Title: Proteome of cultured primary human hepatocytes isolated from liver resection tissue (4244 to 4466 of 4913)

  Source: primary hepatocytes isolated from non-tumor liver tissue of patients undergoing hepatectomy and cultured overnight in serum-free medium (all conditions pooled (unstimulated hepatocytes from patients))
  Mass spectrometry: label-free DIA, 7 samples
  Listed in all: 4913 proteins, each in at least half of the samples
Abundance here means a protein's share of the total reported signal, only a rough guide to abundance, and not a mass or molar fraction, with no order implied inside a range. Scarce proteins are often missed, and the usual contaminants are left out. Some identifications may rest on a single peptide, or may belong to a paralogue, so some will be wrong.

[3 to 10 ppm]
  ABHD15, Protein ABHD15 [Q6UXT9]
  APOA4, Apolipoprotein A-IV [P06727]
  ARVCF, Splicing regulator ARVCF [O00192]
  B3GLCT, Beta-1,3-glucosyltransferase [Q6Y288]
  BLOC1S4, Biogenesis of lysosome-related organelles complex 1 subunit 4 [Q9NUP1]
  BRI3BP, BRI3-binding protein [Q8WY22]
  CCNDBP1, Cyclin-D1-binding protein 1 [O95273]
  CD40, Tumor necrosis factor receptor superfamily member 5 [P25942]
  CDKN2AIP, CDKN2A-interacting protein [Q9NXV6]
  CHTOP, Chromatin target of PRMT1 protein [Q9Y3Y2]
  CLIC2, Chloride intracellular channel protein 2 [O15247]
  CNOT11, CCR4-NOT transcription complex subunit 11 [Q9UKZ1]
  DAG1, Dystroglycan 1 [Q14118]
  DCAF1, DDB1- and CUL4-associated factor 1 [Q9Y4B6]
  DNTTIP2, Deoxynucleotidyltransferase terminal-interacting protein 2 [Q5QJE6]
  DYNLT3, Dynein light chain Tctex-type 3 [P51808]
  EDC3, Enhancer of mRNA-decapping protein 3 [Q96F86]
  EMC3, ER membrane protein complex subunit 3 [Q9P0I2]
  EXOSC1, Exosome complex component CSL4 [Q9Y3B2]
  FAIM, Fas apoptotic inhibitory molecule 1 [Q9NVQ4]
  FHL2, Four and a half LIM domains protein 2 [Q14192]
  FOSB, Protein FosB [P53539]
  FXR2, RNA-binding protein FXR2 [P51116]
  GCGR, Glucagon receptor [P47871]
  GFAP, Glial fibrillary acidic protein [K7EPI4]
  GLG1, Golgi apparatus protein 1 [Q92896]
  GOPC, Golgi-associated PDZ and coiled-coil motif-containing protein [Q9HD26]
  IGBP1, Immunoglobulin-binding protein 1 [P78318]
  IGKV3-15, Immunoglobulin kappa variable 3-15 [P01624]
  IKBIP, Inhibitor of nuclear factor kappa-B kinase-interacting protein [Q70UQ0]
  ITGB3, Integrin beta-3 [P05106]
  ITSN1, Intersectin-1 [Q15811]
  JMJD6, Bifunctional arginine demethylase and lysyl-hydroxylase JMJD6 [Q6NYC1]
  LMBRD2, G-protein coupled receptor-associated protein LMBRD2 [Q68DH5]
  LTV1, Protein LTV1 homolog [Q96GA3]
  MICAL3, [F-actin]-monooxygenase MICAL3 [Q7RTP6]
  MRPL30, Large ribosomal subunit protein uL30m [Q8TCC3]
  MRPL52, Large ribosomal subunit protein mL52 [Q86TS9]
  MTMR6, Phosphatidylinositol-3,5-bisphosphate 3-phosphatase MTMR6 [Q9Y217]
  MTRR, Methionine synthase reductase [Q9UBK8]
  MTSS1, Protein MTSS 1 [O43312]
  MTSS2, Protein MTSS 2 [Q765P7]
  NADK, NAD kinase [O95544]
  NIFK, MKI67 FHA domain-interacting nucleolar phosphoprotein [Q9BYG3]
  NIP7, 60S ribosome subunit biogenesis protein NIP7 homolog [Q9Y221]
  NOMO1, BOS complex subunit NOMO1 [Q15155]
  NT5C2, Cytosolic purine 5'-nucleotidase [P49902]
  PALS1, Protein PALS1 [Q8N3R9]
  PANX1, Pannexin-1 [Q96RD7]
  PDS5B, Sister chromatid cohesion protein PDS5 homolog B [Q9NTI5]
  PIGR, Polymeric immunoglobulin receptor [P01833]
  POGLUT2, Protein O-glucosyltransferase 2 [Q6UW63]
  PPFIA1, Liprin-alpha-1 [Q13136]
  PPP1R1A, Protein phosphatase 1 regulatory subunit 1A [Q13522]
  PPP1R21, Protein phosphatase 1 regulatory subunit 21 [Q6ZMI0]
  PPP4R3A, Serine/threonine-protein phosphatase 4 regulatory subunit 3A [Q6IN85]
  PPP6R3, Serine/threonine-protein phosphatase 6 regulatory subunit 3 [Q5H9R7]
  PRKAR1B, cAMP-dependent protein kinase type I-beta regulatory subunit [P31321]
  PRP4K, Serine/threonine-protein kinase PRP4 homolog [Q13523]
  PTPMT1, Phosphatidylglycerophosphatase and protein-tyrosine phosphatase 1 [Q8WUK0]
  RING1, E3 ubiquitin-protein ligase RING1 [Q06587]
  RNF7, RING-box protein 2 [Q9UBF6]
  RRS1, Ribosome biogenesis regulatory protein homolog [Q15050]
  SCAMP1, Secretory carrier-associated membrane protein 1 [O15126]
  SDAD1, Protein SDA1 homolog [Q9NVU7]
  SEC22A, Vesicle-trafficking protein SEC22a [Q96IW7]
  SF3B5, Splicing factor 3B subunit 5 [Q9BWJ5]
  SLC4A4, Electrogenic sodium bicarbonate cotransporter 1 [Q9Y6R1]
  SPP2, Secreted phosphoprotein 24 [Q13103]
  SRD5A3, Polyprenal reductase [Q9H8P0]
  SSU72, RNA polymerase II subunit A C-terminal domain phosphatase SSU72 [Q9NP77]
  STK25, Serine/threonine-protein kinase 25 [O00506]
  SUN1, SUN domain-containing protein 1 [E9PHI4]
  SURF6, Surfeit locus protein 6 [O75683]
  TACSTD2, Tumor-associated calcium signal transducer 2 [P09758]
  TBC1D5, TBC1 domain family member 5 [Q92609]
  TEX2, Testis-expressed protein 2 [Q8IWB9]
  TFCP2, Alpha-globin transcription factor CP2 [Q12800]
  THOC2, THO complex subunit 2 [Q8NI27]
  TNFRSF10A, Tumor necrosis factor receptor superfamily member 10A [O00220]
  TUT7, Terminal uridylyltransferase 7 [Q5VYS8]
  UBE2F, NEDD8-conjugating enzyme UBE2F [Q969M7]
  UBLCP1, Ubiquitin-like domain-containing CTD phosphatase 1 [Q8WVY7]
  UBQLN2, Ubiquilin-2 [Q9UHD9]
  VMP1, Vacuole membrane protein 1 [Q96GC9]
  VPS37A, Vacuolar protein sorting-associated protein 37A [Q8NEZ2]
  VPS45, Vacuolar protein sorting-associated protein 45 [Q9NRW7]
  VRK2, Serine/threonine-protein kinase VRK2 [Q86Y07]
  WASHC5, WASH complex subunit 5 [Q12768]
  WDR37, WD repeat-containing protein 37 [Q9Y2I8]
  ZFP36L1, mRNA decay activator protein ZFP36L1 [Q07352]

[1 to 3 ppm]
  ACBD4, Acyl-CoA-binding domain-containing protein 4 [Q8NC06]
  AFG2A, ATPase family gene 2 protein homolog A [Q8NB90]
  AKAP8, A-kinase anchor protein 8 [O43823]
  AKAP9, A-kinase anchor protein 9 [Q99996]
  ALKBH7, Alpha-ketoglutarate-dependent dioxygenase alkB homolog 7, mitochondrial [Q9BT30]
  AMDHD2, N-acetylglucosamine-6-phosphate deacetylase [Q9Y303]
  ANKZF1, tRNA endonuclease ANKZF1 [Q9H8Y5]
  AP4S1, AP-4 complex subunit sigma-1 [Q9Y587]
  APP, Amyloid-beta precursor protein [P05067]
  ARFGEF2, Brefeldin A-inhibited guanine nucleotide-exchange protein 2 [Q9Y6D5]
  ARFIP2, Arfaptin-2 [P53365]
  ATG16L1, Autophagy-related protein 16-1 [Q676U5]
  ATP2B2, Plasma membrane calcium-transporting ATPase 2 [Q01814]
  BNIP1, Vesicle transport protein SEC20 [Q12981]
  C8orf33, UPF0488 protein C8orf33 [Q9H7E9]
  CA13, Carbonic anhydrase 13 [Q8N1Q1]
  CALCOCO2, Calcium-binding and coiled-coil domain-containing protein 2 [Q13137]
  CD58, Lymphocyte function-associated antigen 3 [P19256]
  CFAP298, Cilia- and flagella-associated protein 298 [P57076]
  CHM, Rab proteins geranylgeranyltransferase component A 1 [P24386]
  COG2, Conserved oligomeric Golgi complex subunit 2 [Q14746]
  COMMD1, COMM domain-containing protein 1 [Q8N668]
  COMMD4, COMM domain-containing protein 4 [Q9H0A8]
  COMMD6, COMM domain-containing protein 6 [Q7Z4G1]
  CPTP, Ceramide-1-phosphate transfer protein [Q5TA50]
  CTBS, Di-N-acetylchitobiase [Q01459]
  DNAAF5, Dynein axonemal assembly factor 5 [Q86Y56]
  DUS3L, tRNA-dihydrouridine(47) synthase [NAD(P)(+)]-like [Q96G46]
  EXOC6, Exocyst complex component 6 [Q8TAG9]
  FADD, FAS-associated death domain protein [Q13158]
  FAM241B, Protein FAM241B [Q96D05]
  FBXO6, F-box only protein 6 [Q9NRD1]
  FGF2, Fibroblast growth factor 2 [P09038]
  FTSJ1, tRNA (cytidine(32)/guanosine(34)-2'-O)-methyltransferase [Q9UET6]
  G6PC1, Glucose-6-phosphatase catalytic subunit 1 [P35575]
  GBP4, Guanylate-binding protein 4 [Q96PP9]
  GCC2, GRIP and coiled-coil domain-containing protein 2 [Q8IWJ2]
  GEMIN8, Gem-associated protein 8 [Q9NWZ8]
  GGT7, Glutathione hydrolase 7 [Q9UJ14]
  GNPAT, Dihydroxyacetone phosphate acyltransferase [O15228]
  GPAA1, GPI-anchor transamidase component GPAA1 [O43292]
  GTPBP6, Putative GTP-binding protein 6 [O43824]
  HMGCR, 3-hydroxy-3-methylglutaryl-coenzyme A reductase [P04035]
  HMGN4, High mobility group nucleosome-binding domain-containing protein 4 [O00479]
  HOOK2, Protein Hook homolog 2 [Q96ED9]
  HSPA14, Heat shock 70 kDa protein 14 [Q0VDF9]
  HSPA6, Heat shock 70 kDa protein 6 [P17066]
  HTT, Huntingtin [P42858]
  IL6ST, Interleukin-6 receptor subunit beta [P40189]
  IRF2BP2, Interferon regulatory factor 2-binding protein 2 [Q7Z5L9]
  IRS1, Insulin receptor substrate 1 [P35568]
  ITGA2, Integrin alpha-2 [P17301]
  ITGB2, Integrin beta [A0A494C0X7]
  LAMC1, Laminin subunit gamma-1 [P11047]
  LAMTOR2, Ragulator complex protein LAMTOR2 [Q9Y2Q5]
  LRRC8A, Volume-regulated anion channel subunit LRRC8A [Q8IWT6]
  MAGI1, Membrane-associated guanylate kinase, WW and PDZ domain-containing protein 1 [Q96QZ7]
  MAP3K20, Mitogen-activated protein kinase kinase kinase 20 [Q9NYL2]
  MCAM, Cell surface glycoprotein MUC18 [P43121]
  MCC, Colorectal mutant cancer protein [P23508]
  MCM3, DNA replication licensing factor MCM3 [P25205]
  MCRIP2, MAPK regulated corepressor interacting protein 2 [Q9BUT9]
  MMACHC, Cyanocobalamin reductase / alkylcobalamin dealkylase [Q9Y4U1]
  MNDA, Myeloid cell nuclear differentiation antigen [P41218]
  MRPL33, Large ribosomal subunit protein bL33m [O75394]
  MSRB1, Methionine-R-sulfoxide reductase B1 [Q9NZV6]
  MT-CO3, Cytochrome c oxidase subunit 3 [P00414]
  MT1F, Metallothionein-1F [P04733]
  MYORG, Myogenesis-regulating glycosidase [Q6NSJ0]
  NCBP1, Nuclear cap-binding protein subunit 1 [Q09161]
  NFKBIE, NF-kappa-B inhibitor epsilon [O00221]
  NGEF, Ephexin-1 [Q8N5V2]
  NMT2, Glycylpeptide N-tetradecanoyltransferase 2 [O60551]
  NOC3L, Nucleolar complex protein 3 homolog [Q8WTT2]
  NOL3, Nucleolar protein 3 [O60936]
  NRBP2, Nuclear receptor-binding protein 2 [Q9NSY0]
  NUDCD3, NudC domain-containing protein 3 [Q8IVD9]
  NXF1, Nuclear RNA export factor 1 [Q9UBU9]
  OTUD7B, OTU domain-containing protein 7B [Q6GQQ9]
  P4HA2, Prolyl 4-hydroxylase subunit alpha-2 [O15460]
  PDCL3, Phosducin-like protein 3 [Q9H2J4]
  PLIN5, Perilipin-5 [Q00G26]
  POLR2G, DNA-directed RNA polymerase II subunit RPB7 [P62487]
  PPFIBP2, Liprin-beta-2 [Q8ND30]
  PRG3, Proteoglycan 3 [Q9Y2Y8]
  PRORP, Mitochondrial ribonuclease P catalytic subunit [O15091]
  RAB3GAP1, Rab3 GTPase-activating protein catalytic subunit [Q15042]
  RALBP1, RalA-binding protein 1 [Q15311]
  RBM15, RNA-binding protein 15 [Q96T37]
  RBM27, RNA-binding protein 27 [Q9P2N5]
  RICTOR, Rapamycin-insensitive companion of mTOR [Q6R327]
  RIMOC1, RAB7A-interacting MON1-CCZ1 complex subunit 1 [A6NDU8]
  RLIG1, RNA ligase 1 [Q8N999]
  RNF149, E3 ubiquitin-protein ligase RNF149 [Q8NC42]
  RNF40, E3 ubiquitin-protein ligase BRE1B [O75150]
  RRP9, U3 small nucleolar RNA-interacting protein 2 [O43818]
  RUFY3, Protein RUFY3 [Q7L099]
  SCD, Stearoyl-CoA desaturase [O00767]
  SDE2, Splicing regulator SDE2 [Q6IQ49]
  SDHAF1, Succinate dehydrogenase assembly factor 1, mitochondrial [A6NFY7]
  SENP3, Sentrin-specific protease 3 [Q9H4L4]
  SERPINA4, Kallistatin [P29622]
  SLC25A24, Mitochondrial adenyl nucleotide antiporter SLC25A24 [Q6NUK1]
  SLC29A1, Equilibrative nucleoside transporter 1 [Q99808]
  SLC4A1, Band 3 anion transport protein [P02730]
  SMARCA4, Transcription activator BRG1 [A0A2R8Y4P4]
  SMARCA5/SMARCA1, SWI/SNF-related matrix-associated actin-dependent regulator of chromatin subfamily A member 5 [O60264]
  SPOUT1, 28S rRNA (uridine-N(3))-methyltransferase [Q5T280]
  STX16, Syntaxin-16 [O14662]
  TAPBPL, Tapasin-related protein [Q9BX59]
  TBXAS1, Thromboxane-A synthase [P24557]
  TDO2, Tryptophan 2,3-dioxygenase [P48775]
  TMEM179B, Transmembrane protein 179B [Q7Z7N9]
  TMUB2, Transmembrane and ubiquitin-like domain-containing protein 2 [Q71RG4]
  TRAF1, TNF receptor-associated factor 1 [Q13077]
  TSPAN6, Tetraspanin-6 [O43657]
  TUBGCP2, Gamma-tubulin complex component 2 [Q9BSJ2]
  TUSC2, Tumor suppressor candidate 2 [O75896]
  UBQLN4, Ubiquilin-4 [Q9NRR5]
  UNC93B1, Protein unc-93 homolog B1 [Q9H1C4]
  USP33, Ubiquitin carboxyl-terminal hydrolase 33 [Q8TEY7]
  USP4, Ubiquitin carboxyl-terminal hydrolase 4 [Q13107]
  UTP4, U3 small nucleolar RNA-associated protein 4 homolog [Q969X6]
  WDR3, WD repeat-containing protein 3 [Q9UNX4]
  WTAP, Pre-mRNA-splicing regulator WTAP [Q15007]
  XAB2, Pre-mRNA-splicing factor SYF1 [Q9HCS7]
  XPNPEP2, Xaa-Pro aminopeptidase 2 [O43895]
  ZBTB20, Zinc finger and BTB domain-containing protein 20 [Q9HC78]
  ZC3H11A, Zinc finger CCCH domain-containing protein 11A [O75152]
  ZC3H7B, Zinc finger CCCH domain-containing protein 7B [Q9UGR2]
  ZDHHC5, Palmitoyltransferase ZDHHC5 [Q9C0B5]
  ZFYVE16, Zinc finger FYVE domain-containing protein 16 [Q7Z3T8]